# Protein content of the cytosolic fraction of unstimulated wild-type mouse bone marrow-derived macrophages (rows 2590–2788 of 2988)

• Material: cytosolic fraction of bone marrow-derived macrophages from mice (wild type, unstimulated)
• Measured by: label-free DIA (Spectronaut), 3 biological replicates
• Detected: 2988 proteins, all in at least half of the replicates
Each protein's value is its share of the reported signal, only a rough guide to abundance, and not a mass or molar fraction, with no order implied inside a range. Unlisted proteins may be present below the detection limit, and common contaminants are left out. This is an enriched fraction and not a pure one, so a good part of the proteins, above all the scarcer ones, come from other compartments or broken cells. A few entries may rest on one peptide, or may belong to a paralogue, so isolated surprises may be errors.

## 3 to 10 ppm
{"gene name": "Aagab", "protein": "Alpha- and gamma-adaptin-binding protein p34", "known location": "cytoplasm and cytosol"}
{"gene name": "Acadm", "protein": "Medium-chain specific acyl-CoA dehydrogenase, mitochondrial", "known location": "mitochondrion"}
{"gene name": "Acox3", "protein": "Peroxisomal acyl-coenzyme A oxidase 3", "known location": "peroxisome"}
{"gene name": "Acp2", "protein": "Lysosomal acid phosphatase", "known location": "lysosome"}
{"gene name": "Aga", "protein": "N(4)-(beta-N-acetylglucosaminyl)-L-asparaginase", "known location": "lysosome"}
{"gene name": "Ano6", "protein": "Anoctamin-6", "known location": "cell membrane"}
{"gene name": "Arap3", "protein": "Arf-GAP with Rho-GAP domain, ANK repeat and PH domain-containing protein 3", "known location": "cytoplasm and cell membrane"}
{"gene name": "Arfgap1", "protein": "ADP-ribosylation factor GTPase-activating protein 1", "known location": "cytoplasm and Golgi"}
{"gene name": "Arfgap2", "protein": "ADP-ribosylation factor GTPase-activating protein 2", "known location": "cytoplasm and Golgi"}
{"gene name": "Arhgap31", "protein": "Rho GTPase-activating protein 31", "known location": "cell projection and lamellipodium"}
{"gene name": "Arid1a", "protein": "AT-rich interactive domain-containing protein 1A", "known location": "nucleus"}
{"gene name": "Arl2bp", "protein": "ADP-ribosylation factor-like protein 2-binding protein", "known location": "cytoplasm and mitochondrion"}
{"gene name": "Arrdc1", "protein": "Arrestin domain-containing protein 1", "known location": "cell membrane"}
{"gene name": "Asap1", "protein": "Arf-GAP with SH3 domain, ANK repeat and PH domain-containing protein 1", "known location": "cytoplasm and membrane"}
{"gene name": "Aurka", "protein": "Aurora kinase A", "known location": "cytoplasm and cytoskeleton"}
{"gene name": "Bag4", "protein": "BAG family molecular chaperone regulator 4", "known location": "cytoplasm"}
{"gene name": "Baiap2", "protein": "BAR/IMD domain-containing adapter protein 2", "known location": "cytoplasm and membrane"}
{"gene name": "Bpgm", "protein": "Bisphosphoglycerate mutase", "known location": ""}
{"gene name": "Brap", "protein": "BRCA1-associated protein", "known location": "cytoplasm"}
{"gene name": "Btd", "protein": "Biotinidase", "known location": "secreted and extracellular space"}
{"gene name": "C1qbp", "protein": "Complement component 1 Q subcomponent-binding protein, mitochondrial", "known location": "mitochondrion and nucleus"}
{"gene name": "Caprin1", "protein": "Caprin-1", "known location": "cytoplasm and cytoplasmic ribonucleoprotein granule"}
{"gene name": "Casp4", "protein": "Caspase-4", "known location": "cytoplasm and cytosol"}
{"gene name": "Cd2bp2", "protein": "CD2 antigen cytoplasmic tail-binding protein 2", "known location": "cytoplasm and nucleus"}
{"gene name": "Cd47", "protein": "Leukocyte surface antigen CD47", "known location": "cell membrane"}
{"gene name": "Chmp7", "protein": "Charged multivesicular body protein 7", "known location": "cytoplasm and nucleus"}
{"gene name": "Cln5", "protein": "Bis(monoacylglycero)phosphate synthase CLN5", "known location": "lysosome and membrane"}
{"gene name": "Clpp", "protein": "ATP-dependent Clp protease proteolytic subunit, mitochondrial", "known location": "mitochondrion"}
{"gene name": "Commd8", "protein": "COMM domain-containing protein 8", "known location": "cytoplasm and nucleus"}
{"gene name": "Copg2/Copg1", "protein": "Coatomer subunit gamma-2", "known location": "cytoplasm and cytosol"}
{"gene name": "Coprs", "protein": "Coordinator of PRMT5 and differentiation stimulator", "known location": "nucleus"}
{"gene name": "Crtc3", "protein": "CREB-regulated transcription coactivator 3", "known location": "nucleus and cytoplasm"}
{"gene name": "Cspg4", "protein": "Chondroitin sulfate proteoglycan 4", "known location": "cell membrane and apical cell membrane"}
{"gene name": "Ctsh", "protein": "Pro-cathepsin H", "known location": "lysosome"}
{"gene name": "Cuta", "protein": "Protein CutA", "known location": ""}
{"gene name": "Cyhr1", "protein": "Cysteine and histidine-rich protein 1", "known location": ""}
{"gene name": "Dap", "protein": "Death-associated protein 1", "known location": ""}
{"gene name": "Dctn4", "protein": "Dynactin subunit 4", "known location": "cytoplasm and cytoskeleton"}
{"gene name": "Dicer1", "protein": "Endoribonuclease Dicer", "known location": "cytoplasm"}
{"gene name": "Dip2b", "protein": "Disco-interacting protein 2 homolog B", "known location": "cell projection and dendrite"}
{"gene name": "Dnaaf5", "protein": "Dynein axonemal assembly factor 5", "known location": "cytoplasm and cytoplasmic granule"}
{"gene name": "Dock10", "protein": "Dedicator of cytokinesis protein 10", "known location": "nucleus and cytoplasm"}
{"gene name": "Dusp23", "protein": "Dual specificity protein phosphatase 23", "known location": "cytoplasm and cytosol"}
{"gene name": "Eif2b1", "protein": "Translation initiation factor eIF2B subunit alpha", "known location": "cytoplasm and cytosol"}
{"gene name": "Eif4a2", "protein": "Eukaryotic initiation factor 4A-II", "known location": ""}
{"gene name": "Eif4e3", "protein": "Eukaryotic translation initiation factor 4E type 3", "known location": ""}
{"gene name": "Elp3", "protein": "Elongator complex protein 3", "known location": "cytoplasm and nucleus"}
{"gene name": "Eno3", "protein": "Beta-enolase", "known location": "cytoplasm"}
{"gene name": "Fah", "protein": "Fumarylacetoacetase", "known location": ""}
{"gene name": "Fam114a2", "protein": "Protein FAM114A2", "known location": ""}
{"gene name": "Fbxo7", "protein": "F-box only protein 7", "known location": "cytoplasm and nucleus"}
{"gene name": "Fiz1", "protein": "Flt3-interacting zinc finger protein 1", "known location": "cytoplasm and nucleus"}
{"gene name": "Fscn1", "protein": "Fascin", "known location": "cytoplasm and cytosol"}
{"gene name": "Gak", "protein": "Cyclin-G-associated kinase", "known location": "cytoplasm and perinuclear region"}
{"gene name": "Ganc", "protein": "Neutral alpha-glucosidase C", "known location": ""}
{"gene name": "Gatm", "protein": "Glycine amidinotransferase, mitochondrial", "known location": "mitochondrion"}
{"gene name": "Gcat", "protein": "2-amino-3-ketobutyrate coenzyme A ligase, mitochondrial", "known location": "mitochondrion and nucleus"}
{"gene name": "Gcsh", "protein": "Glycine cleavage system H protein, mitochondrial", "known location": "mitochondrion"}
{"gene name": "Gemin6", "protein": "Gem-associated protein 6", "known location": "nucleus and nucleoplasm"}
{"gene name": "Gfer", "protein": "FAD-linked sulfhydryl oxidase ALR", "known location": "mitochondrion"}
{"gene name": "Gfm1", "protein": "Elongation factor G, mitochondrial", "known location": "mitochondrion"}
{"gene name": "Gga2", "protein": "ADP-ribosylation factor-binding protein GGA2", "known location": "Golgi and endosome membrane"}
{"gene name": "Glul", "protein": "Glutamine synthetase", "known location": "cytoplasm and cytosol"}
{"gene name": "Gpn1", "protein": "GPN-loop GTPase 1", "known location": "cytoplasm and nucleus"}
{"gene name": "H2-K1", "protein": "H-2 class I histocompatibility antigen, K-B alpha chain", "known location": "membrane"}
{"gene name": "Hadh", "protein": "Hydroxyacyl-coenzyme A dehydrogenase, mitochondrial", "known location": "mitochondrion and nucleus"}
{"gene name": "Hadha", "protein": "Trifunctional enzyme subunit alpha, mitochondrial", "known location": "mitochondrion"}
{"gene name": "Hbs1l", "protein": "HBS1-like protein", "known location": "cytoplasm"}
{"gene name": "Hdac8", "protein": "Histone deacetylase 8", "known location": "nucleus and chromosome"}
{"gene name": "Hibch", "protein": "3-hydroxyisobutyryl-CoA hydrolase, mitochondrial", "known location": "mitochondrion"}
{"gene name": "Hmgcl", "protein": "Hydroxymethylglutaryl-CoA lyase, mitochondrial", "known location": "mitochondrion and peroxisome"}
{"gene name": "Hnrnph2", "protein": "Heterogeneous nuclear ribonucleoprotein H2", "known location": "nucleus and nucleoplasm"}
{"gene name": "Hoxd10", "protein": "Homeobox protein Hox-D10", "known location": "nucleus"}
{"gene name": "Hsd17b4", "protein": "Peroxisomal multifunctional enzyme type 2", "known location": "peroxisome"}
{"gene name": "Htt", "protein": "Huntingtin", "known location": "cytoplasm and nucleus"}
{"gene name": "Icoslg", "protein": "ICOS ligand", "known location": "cell membrane"}
{"gene name": "Idh3a", "protein": "Isocitrate dehydrogenase [NAD] subunit alpha, mitochondrial", "known location": "mitochondrion"}
{"gene name": "Ifit2", "protein": "Interferon-induced protein with tetratricopeptide repeats 2", "known location": "cytoplasm and endoplasmic reticulum"}
{"gene name": "Iigp1", "protein": "Interferon-inducible GTPase 1", "known location": "cytoplasm and nucleus"}
{"gene name": "Il18", "protein": "Interleukin-18", "known location": "cytoplasm and secreted"}
{"gene name": "Il1a", "protein": "Interleukin-1 alpha", "known location": "nucleus and cytoplasm"}
{"gene name": "Ilf2", "protein": "Interleukin enhancer-binding factor 2", "known location": "nucleus and nucleolus"}
{"gene name": "Irak3", "protein": "Interleukin-1 receptor-associated kinase 3", "known location": "cytoplasm and nucleus"}
{"gene name": "Irf2bpl", "protein": "Probable E3 ubiquitin-protein ligase IRF2BPL", "known location": "nucleus"}
{"gene name": "Itpkc", "protein": "Inositol-trisphosphate 3-kinase C", "known location": "nucleus and cytoplasm"}
{"gene name": "Itsn1", "protein": "Intersectin-1", "known location": "endomembrane system and synapse"}
{"gene name": "Ivd", "protein": "Isovaleryl-CoA dehydrogenase, mitochondrial", "known location": "mitochondrion"}
{"gene name": "Jup", "protein": "Junction plakoglobin", "known location": "cell junction and adherens junction"}
{"gene name": "Kif1a/Kif1b", "protein": "Kinesin-like protein KIF1A", "known location": "cytoplasm and cytoskeleton"}
{"gene name": "Kti12", "protein": "Protein KTI12 homolog", "known location": ""}
{"gene name": "Lrpprc", "protein": "Leucine-rich PPR motif-containing protein, mitochondrial", "known location": "mitochondrion and nucleus"}
{"gene name": "Lrrc25", "protein": "Leucine-rich repeat-containing protein 25", "known location": "membrane and cytoplasm"}
{"gene name": "Macf1", "protein": "Microtubule-actin cross-linking factor 1, isoforms 1/2/3/4", "known location": "cytoplasm and cytoskeleton"}
{"gene name": "Macir", "protein": "Macrophage immunometabolism regulator", "known location": "cytoplasm and cell projection"}
{"gene name": "Mapda", "protein": "N6-Methyl-AMP deaminase", "known location": ""}
{"gene name": "Mavs", "protein": "Mitochondrial antiviral-signaling protein", "known location": "mitochondrion and peroxisome"}
{"gene name": "Mettl6", "protein": "tRNA N(3)-cytidine methyltransferase METTL6", "known location": "cytoplasm and nucleus"}
{"gene name": "Mier1", "protein": "Mesoderm induction early response protein 1", "known location": "nucleus"}
{"gene name": "Mix23", "protein": "Protein MIX23", "known location": ""}
{"gene name": "Mki67", "protein": "Proliferation marker protein Ki-67", "known location": "chromosome and nucleus"}
{"gene name": "Mocs2", "protein": "Molybdopterin synthase catalytic subunit", "known location": "cytoplasm and cytosol"}
{"gene name": "Msh6", "protein": "DNA mismatch repair protein Msh6", "known location": "nucleus and chromosome"}
{"gene name": "Mtm1", "protein": "Myotubularin", "known location": "cytoplasm and cell membrane"}
{"gene name": "Mtmr6", "protein": "Phosphatidylinositol-3,5-bisphosphate 3-phosphatase MTMR6", "known location": "cytoplasm and endoplasmic reticulum"}
{"gene name": "Mtmr9", "protein": "Myotubularin-related protein 9", "known location": "cytoplasm and cell projection"}
{"gene name": "Ncoa7", "protein": "Nuclear receptor coactivator 7", "known location": "nucleus"}
{"gene name": "Nelfe", "protein": "Negative elongation factor E", "known location": "nucleus and chromosome"}
{"gene name": "Nenf", "protein": "Neudesin", "known location": "secreted and extracellular space"}
{"gene name": "Nfu1", "protein": "NFU1 iron-sulfur cluster scaffold homolog, mitochondrial", "known location": "mitochondrion and cytoplasm"}
{"gene name": "Ngly1", "protein": "Peptide-N(4)-(N-acetyl-beta-glucosaminyl)asparagine amidase", "known location": "cytoplasm"}
{"gene name": "Nlrc4", "protein": "NLR family CARD domain-containing protein 4", "known location": "cytoplasm and cytosol"}
{"gene name": "Nolc1", "protein": "Nucleolar and coiled-body phosphoprotein 1", "known location": "nucleus and nucleolus"}
{"gene name": "Nrp2", "protein": "Neuropilin-2", "known location": "membrane"}
{"gene name": "Nsun6", "protein": "tRNA (cytosine(72)-C(5))-methyltransferase NSUN6", "known location": "cytoplasm"}
{"gene name": "Ogdh", "protein": "2-oxoglutarate dehydrogenase complex component E1", "known location": "mitochondrion and nucleus"}
{"gene name": "P10404", "protein": "MLV-related proviral Env polyprotein", "known location": "virion membrane and cell membrane"}
{"gene name": "P2rx4", "protein": "P2X purinoceptor 4", "known location": "cell membrane and lysosome"}
{"gene name": "Pacc1", "protein": "Proton-activated chloride channel", "known location": "cell membrane"}
{"gene name": "Pank1", "protein": "Pantothenate kinase 1", "known location": "nucleus and nucleolus"}
{"gene name": "Parp3", "protein": "Protein mono-ADP-ribosyltransferase PARP3", "known location": "nucleus and chromosome"}
{"gene name": "Parvb", "protein": "Beta-parvin", "known location": "cell junction and focal adhesion"}
{"gene name": "Pdxp", "protein": "Chronophin", "known location": "cytoplasm and cytosol"}
{"gene name": "Phyhd1", "protein": "Phytanoyl-CoA dioxygenase domain-containing protein 1", "known location": ""}
{"gene name": "Phykpl", "protein": "5-phosphohydroxy-L-lysine phospho-lyase", "known location": "mitochondrion"}
{"gene name": "Pi4kb", "protein": "Phosphatidylinositol 4-kinase beta", "known location": "endomembrane system and mitochondrion"}
{"gene name": "Plaur", "protein": "Urokinase plasminogen activator surface receptor", "known location": "cell membrane and secreted"}
{"gene name": "Plcb2", "protein": "1-phosphatidylinositol 4,5-bisphosphate phosphodiesterase beta-2", "known location": ""}
{"gene name": "Polr2b", "protein": "DNA-directed RNA polymerase II subunit RPB2", "known location": "nucleus"}
{"gene name": "Pomp", "protein": "Proteasome maturation protein", "known location": "cytoplasm and cytosol"}
{"gene name": "Ppcdc", "protein": "Phosphopantothenoylcysteine decarboxylase", "known location": ""}
{"gene name": "Ppil3", "protein": "Peptidyl-prolyl cis-trans isomerase-like 3", "known location": ""}
{"gene name": "Ppt2", "protein": "Lysosomal thioesterase PPT2", "known location": "lysosome"}
{"gene name": "Prkar2b", "protein": "cAMP-dependent protein kinase type II-beta regulatory subunit", "known location": "cytoplasm and cell membrane"}
{"gene name": "Prkci", "protein": "Protein kinase C iota type", "known location": "cytoplasm and membrane"}
{"gene name": "Ptprj", "protein": "Receptor-type tyrosine-protein phosphatase eta", "known location": "cell membrane and cell projection"}
{"gene name": "Ptpro", "protein": "Receptor-type tyrosine-protein phosphatase O", "known location": "membrane"}
{"gene name": "Pxk", "protein": "PX domain-containing protein kinase-like protein", "known location": "cytoplasm and cell membrane"}
{"gene name": "Q80WR5", "protein": "UPF0688 protein C1orf174 homolog", "known location": "nucleus"}
{"gene name": "Rab3gap2", "protein": "Rab3 GTPase-activating protein non-catalytic subunit", "known location": "cytoplasm and endoplasmic reticulum"}
{"gene name": "Rab4b", "protein": "Ras-related protein Rab-4B", "known location": "cell membrane and early endosome membrane"}
{"gene name": "Rabepk", "protein": "Rab9 effector protein with kelch motifs", "known location": "cytoplasm and endosome membrane"}
{"gene name": "Raet1a/Raet1b/Raet1c/…", "protein": "Retinoic acid early-inducible protein 1-alpha", "known location": "cell membrane"}
{"gene name": "Ralbp1", "protein": "RalA-binding protein 1", "known location": "cell membrane and cytoplasm"}
{"gene name": "Rcan3", "protein": "Calcipressin-3", "known location": ""}
{"gene name": "Relch", "protein": "RAB11-binding protein RELCH", "known location": "recycling endosome and Golgi"}
{"gene name": "Rftn1", "protein": "Raftlin", "known location": "cell membrane and cytoplasm"}
{"gene name": "Rit1", "protein": "GTP-binding protein Rit1", "known location": "cell membrane"}
{"gene name": "Rpl27a", "protein": "Large ribosomal subunit protein uL15", "known location": "cytoplasm"}
{"gene name": "Rufy1", "protein": "RUN and FYVE domain-containing protein 1", "known location": "early endosome membrane"}
{"gene name": "Sar1a", "protein": "Small COPII coat GTPase SAR1A", "known location": "endoplasmic reticulum and Golgi"}
{"gene name": "Scoc", "protein": "Short coiled-coil protein", "known location": "Golgi and cytoplasm"}
{"gene name": "Scrib", "protein": "Protein scribble homolog", "known location": "cell membrane and cell junction"}
{"gene name": "Sec23a", "protein": "Protein transport protein Sec23A", "known location": "cytoplasmic vesicle and copii-coated vesicle membrane"}
{"gene name": "Sec24a", "protein": "Protein transport protein Sec24A", "known location": "cytoplasmic vesicle and copii-coated vesicle membrane"}
{"gene name": "Setd6", "protein": "N-lysine methyltransferase SETD6", "known location": "nucleus"}
{"gene name": "Sh3kbp1", "protein": "SH3 domain-containing kinase-binding protein 1", "known location": "cytoplasm and cytoskeleton"}
{"gene name": "Shisa7", "protein": "Protein shisa-7", "known location": "postsynaptic density membrane"}
{"gene name": "Siae", "protein": "Sialate O-acetylesterase", "known location": "lysosome and cytoplasm"}
{"gene name": "Sirt1", "protein": "NAD-dependent protein deacetylase sirtuin-1", "known location": "nucleus and pml body"}
{"gene name": "Sirt5", "protein": "NAD-dependent protein deacylase sirtuin-5, mitochondrial", "known location": "mitochondrion and cytoplasm"}
{"gene name": "Slc16a1", "protein": "Monocarboxylate transporter 1", "known location": "cell membrane and basolateral cell membrane"}
{"gene name": "Slirp", "protein": "SRA stem-loop-interacting RNA-binding protein, mitochondrial", "known location": "mitochondrion and nucleus"}
{"gene name": "Smndc1", "protein": "Survival of motor neuron-related-splicing factor 30", "known location": "nucleus and cajal body"}
{"gene name": "Smyd3", "protein": "Histone-lysine N-methyltransferase SMYD3", "known location": "cytoplasm and nucleus"}
{"gene name": "Snx10", "protein": "Sorting nexin-10", "known location": "cytoplasm and endosome membrane"}
{"gene name": "Sp3", "protein": "Transcription factor Sp3", "known location": "nucleus and pml body"}
{"gene name": "Spart", "protein": "Spartin", "known location": "cytoplasm and midbody"}
{"gene name": "Spata13", "protein": "Spermatogenesis-associated protein 13", "known location": "cytoplasm and cell projection"}
{"gene name": "Specc1", "protein": "Cytospin-B", "known location": "nucleus and membrane"}
{"gene name": "Srpk2", "protein": "SRSF protein kinase 2", "known location": "cytoplasm and nucleus"}
{"gene name": "Ssbp1", "protein": "Single-stranded DNA-binding protein, mitochondrial", "known location": "mitochondrion"}
{"gene name": "Stk11", "protein": "Serine/threonine-protein kinase STK11", "known location": "nucleus and cytoplasm"}
{"gene name": "Stk26", "protein": "Serine/threonine-protein kinase 26", "known location": "cytoplasm and Golgi"}
{"gene name": "Stxbp3", "protein": "Syntaxin-binding protein 3", "known location": "cytoplasm and cytosol"}
{"gene name": "Suclg1", "protein": "Succinate--CoA ligase [ADP/GDP-forming] subunit alpha, mitochondrial", "known location": "mitochondrion"}
{"gene name": "Tbc1d1", "protein": "TBC1 domain family member 1", "known location": "nucleus"}
{"gene name": "Tfrc", "protein": "Transferrin receptor protein 1", "known location": "cell membrane and melanosome"}
{"gene name": "Tgtp2/Tgtp1", "protein": "T-cell-specific guanine nucleotide triphosphate-binding protein 2", "known location": "cytoplasm and endoplasmic reticulum"}
{"gene name": "Tmem263", "protein": "Transmembrane protein 263", "known location": "membrane"}
{"gene name": "Tom1l2", "protein": "TOM1-like protein 2", "known location": ""}
{"gene name": "Tpr", "protein": "Nucleoprotein TPR", "known location": "nucleus and nuclear pore complex"}
{"gene name": "Traf1", "protein": "TNF receptor-associated factor 1", "known location": "cytoplasm"}
{"gene name": "Trappc12", "protein": "Trafficking protein particle complex subunit 12", "known location": "endoplasmic reticulum and nucleus"}
{"gene name": "Trappc2l", "protein": "Trafficking protein particle complex subunit 2-like protein", "known location": "cytoplasm and perinuclear region"}
{"gene name": "Trappc5", "protein": "Trafficking protein particle complex subunit 5", "known location": "Golgi and endoplasmic reticulum"}
{"gene name": "Trappc6b", "protein": "Trafficking protein particle complex subunit 6B", "known location": "Golgi and endoplasmic reticulum"}
{"gene name": "Trmt44", "protein": "Probable tRNA (uracil-O(2)-)-methyltransferase", "known location": "cytoplasm"}
{"gene name": "Txn2", "protein": "Thioredoxin, mitochondrial", "known location": "mitochondrion"}
{"gene name": "U2af2", "protein": "Splicing factor U2AF 65 kDa subunit", "known location": "nucleus"}
{"gene name": "Ubap2l", "protein": "Ubiquitin-associated protein 2-like", "known location": "nucleus and chromosome"}
{"gene name": "Ube3c", "protein": "Ubiquitin-protein ligase E3C", "known location": ""}
{"gene name": "Ubr3", "protein": "E3 ubiquitin-protein ligase UBR3", "known location": "membrane"}
{"gene name": "Vps37a", "protein": "Vacuolar protein sorting-associated protein 37A", "known location": "late endosome membrane and nucleus"}
{"gene name": "Wdr41", "protein": "WD repeat-containing protein 41", "known location": "cytoplasm"}
{"gene name": "Wdr73", "protein": "Integrator complex assembly factor WDR73", "known location": "cytoplasm and cytoskeleton"}
{"gene name": "Wdr82", "protein": "WD repeat-containing protein 82", "known location": "nucleus and chromosome"}
{"gene name": "Xpo6", "protein": "Exportin-6", "known location": "nucleus and cytoplasm"}
{"gene name": "Zbtb7a", "protein": "Zinc finger and BTB domain-containing protein 7A", "known location": "nucleus"}
{"gene name": "Zw10", "protein": "Centromere/kinetochore protein zw10 homolog", "known location": "cytoplasm and endoplasmic reticulum"}